# Pdcd6 (Programmed cell death protein 6), Mus musculus [P12815] (entries 1 to 205 of 411)

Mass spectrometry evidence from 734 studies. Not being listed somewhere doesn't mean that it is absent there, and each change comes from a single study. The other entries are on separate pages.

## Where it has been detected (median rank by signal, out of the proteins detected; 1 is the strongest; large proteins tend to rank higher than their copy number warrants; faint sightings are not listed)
• orthotopic ovarian tumor [rank 210 of 930 (1 study)]
• astrocytes [rank 630 of 6800 (2 studies, 560 to 690)]
• liver-recruited macrophages [rank 560 of 4600 (1 study)]
• pancreatic cancer organoids [rank 600 of 5100 (1 study)]
• pancreatic cancer cells [rank 720 of 7100 (1 study)]
• γδT17 cells [rank 670 of 6100 (1 study)]
• small cell lung cancer cells [rank 700 of 5700 (1 study)]
• spleen T cells [rank 570 of 3300 (1 study)]
• Hepa 1-6 cells [rank 780 of 6100 (2 studies, 740 to 830)]
• intestine [rank 960 of 7600 (3 studies, 790 to 1500)]
• seminal vesicle [rank 260 of 560 (1 study)]
• visceral adipose tissue [rank 1000 of 8700 (1 study)]
• Hoxb8-derived macrophages [rank 810 of 5100 (2 studies, 650 to 970)]
• adipose tissue [rank 930 of 6500 (1 study)]
• thymus [rank 1100 of 7800 (3 studies, 850 to 1200)]
• cultured hippocampal neurons [rank 820 of 4400 (1 study)]
• splenic red pulp macrophages [rank 990 of 6400 (1 study)]
• CD4+ T cells [rank 1000 of 6600 (8 studies, middle half 910 to 1400)]
• mammary tumor cells [rank 660 of 2800 (2 studies, 610 to 710)]
• small intestine [rank 1000 of 6000 (2 studies, 590 to 1400)]
• ovary [rank 1100 of 6900 (2 studies, 960 to 1200)]
• lung fibroblasts [rank 1100 of 7100 (1 study)]
• IMG microglial cells [rank 1200 of 7700 (2 studies, 1000 to 1300)]
• BV-2 cells [rank 1000 of 6000 (5 studies, 580 to 1500)]
• bone marrow-derived dendritic cells [rank 720 of 2900 (2 studies, 710 to 730)]
• GT1-7 cells [rank 820 of 3700 (1 study)]
• stomach [rank 1200 of 7700 (3 studies, 1200 to 2200)]
• middle cerebral artery [rank 440 of 1100 (1 study)]
• forebrain [rank 1200 of 7600 (1 study)]
• bone marrow-derived dendritic cells (Mus musculus with Murine coronavirus) [rank 700 of 2600 (1 study)]
• pancreatic epithelial cells [rank 1000 of 5400 (1 study)]
• urine [rank 500 of 1300 (2 studies, 220 to 790)]
• embryonic cerebral cortex [rank 1100 of 6200 (2 studies)]
• oocytes and preimplantation embryos [rank 720 of 2600 (1 study)]
• pancreas [rank 1200 of 7000 (3 studies, 1200 to 1300)]
• macrophages [rank 1100 of 5500 (2 studies, 740 to 1400)]
• peripheral nerve [rank 800 of 2900 (1 study)]
• peritoneal macrophages [rank 1200 of 6800 (1 study)]
• natural killer cells [rank 1000 of 4600 (2 studies, 590 to 1400)]
• alveolar macrophages [rank 940 of 4000 (1 study)]
• CD8+ T cells [rank 1200 of 6500 (15 studies, middle half 1000 to 1700)]
• small mesenteric artery [rank 490 of 1100 (1 study)]
• Hoxb8-derived neutrophils [rank 940 of 3900 (1 study)]
• hematopoietic progenitor cells [rank 1200 of 6600 (1 study)]
• paw skin [rank 1300 of 6900 (2 studies, 1200 to 1300)]
• CT26 cells [rank 700 of 2100 (1 study)]
• calvarial osteoblasts [rank 1100 of 4800 (1 study)]
• spleen [rank 1200 of 6300 (12 studies, middle half 1100 to 1600)]
• glomeruli [rank 1500 of 9700 (1 study)]
• monocytic MDSCs [rank 670 of 1900 (1 study)]
• jejunum [rank 1000 of 4500 (4 studies, 540 to 1400)]
• aorta [rank 980 of 4000 (4 studies, 680 to 1300)]
• LM3 cells [rank 1200 of 5800 (1 study)]
• hematopoietic stem cells [rank 1100 of 5100 (2 studies, 940 to 1300)]
• lung adenocarcinoma cells [rank 1200 of 5500 (1 study)]
• cytotoxic T cells [rank 1300 of 6600 (5 studies, 890 to 1700)]
• activated T cells [rank 760 of 2300 (1 study)]
• aortic root [rank 790 of 2400 (1 study)]
• pericytes [rank 1100 of 5000 (1 study)]
• C2C12 myotubes [rank 990 of 3700 (4 studies, 210 to 1900)]
• kidney medullary cells [rank 1100 of 4200 (1 study)]
• back skin [rank 980 of 3600 (1 study)]
• activated B cells [rank 1400 of 7800 (2 studies, 1200 to 1700)]
• neocortex [rank 1200 of 5100 (1 study)]
• forearm bone [rank 1300 of 6400 (1 study)]
• corpus callosum [rank 1200 of 5100 (2 studies, 1100 to 1300)]
• dentate gyrus granule cell layer [rank 1000 of 3700 (1 study)]
• calvaria [rank 1100 of 4600 (1 study)]
• microglia [rank 1300 of 5600 (10 studies, middle half 970 to 1300)]
• marginal zone B cells [rank 1200 of 4900 (1 study)]
• caudate putamen [rank 650 of 1500 (1 study)]
• splenic marginal zone B cells [rank 1200 of 4900 (1 study)]
• cerebral microvessels [rank 820 of 2300 (1 study)]
• midbrain [rank 1200 of 5100 (1 study)]
• dentate gyrus [rank 1100 of 3800 (2 studies, 570 to 1600)]
• RAW264.7 cells [rank 1200 of 4900 (5 studies, 680 to 1900)]
• NSC-34 cells [rank 1400 of 6300 (1 study)]
• T cells [rank 1300 of 5100 (4 studies, 1100 to 1500)]
• hippocampal neurons [rank 1500 of 7300 (2 studies, 1300 to 1700)]
• intestinal organoids [rank 1200 of 4600 (3 studies, 800 to 1400)]
• ileum [rank 1400 of 6100 (1 study)]
• pelvis [rank 1400 of 6100 (1 study)]
• striatum [rank 1400 of 5700 (7 studies, 860 to 2600)]
• blood plasma [rank 640 of 1300 (4 studies, 160 to 1200)]
• ventral mesencephalon [rank 700 of 1500 (1 study)]
• 3T3-L1 adipocytes [rank 990 of 3000 (1 study)]
• C2C12 cells [rank 1400 of 6100 (2 studies, 1100 to 1700)]
• BMA3.1A7 cells [rank 1400 of 5500 (1 study)]
• spermatocytes [rank 1500 of 7000 (1 study)]
• bone marrow-derived macrophages [rank 1200 of 4300 (12 studies, middle half 1100 to 1600)]
• cerebral cortex [rank 1300 of 4800 (14 studies, middle half 1100 to 1900)]
• kidney [rank 1300 of 5100 (25 studies, middle half 1000 to 2100)]
• cortex [rank 1200 of 4200 (3 studies, 870 to 1400)]
• cerebellum [rank 1400 of 5500 (9 studies, middle half 1300 to 1500)]
• gonadal white adipocytes [rank 1600 of 7600 (1 study)]
• cochlea [rank 670 of 1300 (1 study)]
• Ba/F3 cells [rank 1300 of 4900 (3 studies, 1000 to 1700)]
• N9 microglia [rank 1500 of 6300 (1 study)]
• sciatic nerve [rank 1400 of 5500 (6 studies, 1000 to 1600)]
• colon [rank 1100 of 3400 (11 studies, middle half 960 to 1300)]
• medial forebrain bundle [rank 730 of 1500 (1 study)]
• tendon [rank 1100 of 3600 (1 study)]
• AML12 cells [rank 1200 of 4100 (3 studies, 1100 to 1200)]
• splenic CD4+ T cells [rank 780 of 1700 (1 study)]
• feces (microbial community with Mus musculus) [rank 520 of 750 (1 study)]
• blastocyst [rank 1300 of 4400 (3 studies, 1200 to 2500)]
• kidney glomerulus [rank 1800 of 8800 (1 study)]
• hypothalamus [rank 1200 of 3900 (9 studies, middle half 1100 to 1300)]
• cortical astrocytes [rank 1600 of 6500 (1 study)]
• mast cells [rank 1600 of 6600 (1 study)]
• pancreatic islets [rank 1500 of 5900 (5 studies, 1100 to 2300)]
• subcutaneous white adipose tissue [rank 1500 of 6100 (3 studies, 1400 to 1800)]
• femur [rank 1500 of 6200 (1 study)]
• embryonic fibroblasts [rank 1400 of 4800 (24 studies, middle half 1200 to 1900)]
• leukemia stem cells [rank 1500 of 6100 (2 studies, 940 to 2100)]
• immortalized macrophages [rank 1400 of 4900 (1 study)]
• lung neutrophils [rank 1300 of 4000 (2 studies, 1100 to 1400)]
• primary myoblasts [rank 1400 of 5000 (2 studies)]
• hippocampal CA pyramidal cell layer [rank 1200 of 3800 (1 study)]
• epididymal white adipose tissue [rank 1500 of 5500 (4 studies, 1300 to 2600)]
• spinal cord [rank 1200 of 3400 (4 studies, 950 to 1300)]
• gonadal adipose tissue [rank 1600 of 6400 (1 study)]
• olfactory bulb [rank 1200 of 3600 (3 studies, 820 to 2300)]
• frontal cortex [rank 1300 of 4200 (3 studies, 810 to 1300)]
• reticulocytes [rank 890 of 1900 (1 study)]
• brain endothelial cells [rank 1400 of 4900 (4 studies, 830 to 1500)]
• nucleus accumbens [rank 880 of 1900 (3 studies, 660 to 1100)]
• brain [rank 1400 of 5000 (41 studies, middle half 980 to 1900)]
• NCU10K cells [rank 1200 of 3600 (1 study)]
• hippocampus [rank 1400 of 4200 (42 studies, middle half 980 to 1700)]
• Hoxb8 progenitor cells [rank 1400 of 4800 (1 study)]
• Renca cells [rank 640 of 920 (1 study)]
• lung [rank 1600 of 5700 (19 studies, middle half 1400 to 2000)]
• liver [rank 1500 of 4800 (83 studies, middle half 1200 to 2000)]
• lung tumor [rank 1500 of 5000 (2 studies, 1400 to 1600)]
• distal colon [rank 1600 of 6000 (1 study)]
• cortical neurons [rank 1600 of 5500 (7 studies, 780 to 2300)]
• MutuDC cells [rank 1700 of 6400 (1 study)]
• NIH-3T3 cells [rank 1500 of 4900 (7 studies, 1200 to 3700)]
• gonadal white adipose tissue [rank 690 of 1000 (1 study)]
• mIMCD-3 cells [rank 1500 of 5100 (2 studies, 1100 to 1900)]
• AML cells [rank 1600 of 5600 (1 study)]
• Pfa1 cells [rank 1400 of 4100 (1 study)]
• cortical thymic epithelial cells [rank 1200 of 2900 (1 study)]
• bone marrow [rank 1700 of 6200 (3 studies, 1100 to 2400)]
• forepaw [rank 1300 of 3500 (1 study)]
• sublingual gland [rank 1400 of 3900 (1 study)]
• suprachiasmatic nucleus [rank 860 of 1500 (1 study)]
• somites [rank 1900 of 7500 (1 study)]
• reprogrammed hepatocytes [rank 1400 of 3800 (1 study)]
• retina [rank 1500 of 4500 (9 studies, middle half 1400 to 1800)]
• Neuro-2a cells [rank 1600 of 5200 (4 studies, 750 to 2000)]
• MIN6 cells [rank 1700 of 5600 (2 studies, 920 to 2400)]
• skin [rank 1200 of 2600 (4 studies, 640 to 1300)]
• immortalized bone marrow-derived macrophages [rank 1600 of 5100 (3 studies, 1400 to 2000)]
• bone marrow monocytes [rank 1400 of 4100 (1 study)]
• preosteoclasts [rank 1700 of 5600 (1 study)]
• subcutaneous adipose tissue [rank 1800 of 6200 (2 studies, 1100 to 2500)]
• testis [rank 1700 of 5500 (8 studies, middle half 1400 to 1900)]
• trachea [rank 800 of 1300 (1 study)]
• spermatogonia [rank 1700 of 5900 (2 studies, 1600 to 1800)]
• granulosa cells [rank 1300 of 3200 (1 study)]
• activated splenocytes [rank 1600 of 5000 (1 study)]
• saliva [rank 1200 of 2700 (1 study)]
• gastrocnemius muscle [rank 1500 of 4100 (3 studies, 630 to 2000)]
• bone marrow neutrophils [rank 1400 of 3700 (4 studies, 610 to 2400)]
• proximal colon [rank 1800 of 5900 (1 study)]
• gastruloids [rank 1700 of 5000 (1 study)]
• synovial fluid cells [rank 1300 of 3100 (1 study)]
• round spermatids [rank 1800 of 6100 (2 studies, 1800 to 1900)]
• anterior presomitic mesoderm [rank 2000 of 7500 (1 study)]
• large intestine [rank 2000 of 7300 (1 study)]
• thoracic aorta [rank 2100 of 7900 (1 study)]
• primary hepatocytes [rank 1700 of 4900 (2 studies, 1600 to 1700)]
• sperm [rank 1500 of 4200 (3 studies, 1100 to 1700)]
• pulmonary artery smooth muscle cells [rank 1100 of 2200 (1 study)]
• T-cell blasts [rank 1500 of 4100 (1 study)]
• CLU177 cells [rank 1500 of 4100 (1 study)]
• neuroblastoma tumor [rank 2200 of 8200 (2 studies, 1600 to 2700)]
• posterior presomitic mesoderm [rank 2100 of 7400 (1 study)]
• dorsal root ganglion macrophages [rank 1000 of 1900 (1 study)]
• brown adipose tissue [rank 1600 of 4500 (8 studies, middle half 1500 to 1700)]
• thalamus [rank 1800 of 5200 (2 studies, 800 to 2700)]
• cecum [rank 1600 of 4200 (1 study)]
• pluripotent stem cells [rank 2000 of 7000 (1 study)]
• Paneth cells (Mus musculus with Salmonella enterica) [rank 1700 of 4600 (1 study)]
• renal proximal tubule cells [rank 1100 of 2000 (1 study)]
• fibroblasts [rank 2000 of 6400 (2 studies, 1800 to 2100)]
• head [rank 1900 of 5800 (1 study)]
• submandibular gland [rank 1500 of 3900 (1 study)]
• naive CD4+ T cells [rank 1500 of 3500 (4 studies, 930 to 2600)]
• hippocampal slice culture [rank 1000 of 1800 (1 study)]
• skin fibroblasts [rank 1800 of 5400 (1 study)]
• nucleus pulposus [rank 1600 of 4300 (1 study)]
• Y1 cells [rank 1500 of 3400 (1 study)]
• embryonic stem cells [rank 1800 of 5000 (25 studies, middle half 1400 to 2300)]
• RAW264.7 cells (Mus musculus with Streptococcus suis) [rank 1300 of 2800 (1 study)]
• hepatocytes [rank 1600 of 3900 (5 studies, 570 to 4700)]
• Paneth cells [rank 1700 of 4600 (1 study)]
• cultured microglia [rank 2100 of 7000 (1 study)]
• rectus femoris muscle [rank 1300 of 2700 (1 study)]
• cardiac outflow tract [rank 2000 of 6200 (1 study)]
• neural stem cells [rank 1600 of 4000 (3 studies, 1000 to 2200)]
• Th17 cells [rank 1700 of 4600 (2 studies, 910 to 2500)]
• neural retina [rank 2000 of 6200 (2 studies, 1700 to 2300)]